## Chitosanase (csn), Bacillus subtilis

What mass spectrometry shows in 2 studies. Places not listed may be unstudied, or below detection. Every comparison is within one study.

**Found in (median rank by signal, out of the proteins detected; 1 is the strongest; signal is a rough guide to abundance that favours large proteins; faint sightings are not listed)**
- pellicle biofilm | rank 1300 of 2500 (1 study)

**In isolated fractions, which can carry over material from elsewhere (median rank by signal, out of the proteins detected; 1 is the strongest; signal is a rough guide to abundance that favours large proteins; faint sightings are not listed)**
- cultured cells, culture medium | rank 15 of 120 (1 study)

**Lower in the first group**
- pellicle biofilm of Bacillus subtilis NCIB 3610; 20 h vs 8 h of biofilm growth: 2.9x (n=3)